== Synpcc7942_1402 DZANK-type domain-containing protein in Synechococcus elongatus ==

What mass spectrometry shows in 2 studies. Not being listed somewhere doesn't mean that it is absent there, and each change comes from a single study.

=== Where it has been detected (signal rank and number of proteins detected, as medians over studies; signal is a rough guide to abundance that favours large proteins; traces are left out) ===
• cultured cells  #270 of 1200 (1 study)

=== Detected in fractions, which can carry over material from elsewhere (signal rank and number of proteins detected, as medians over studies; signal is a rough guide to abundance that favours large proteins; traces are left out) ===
• cultured cells, thylakoid membranes  #140 of 580 (1 study)

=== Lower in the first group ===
• SeOmp85 RGY-to-AAA mutant vs vector-only control [Synechococcus elongatus PCC 7942 cells grown in BG11 medium]: 3.7-fold (n=3)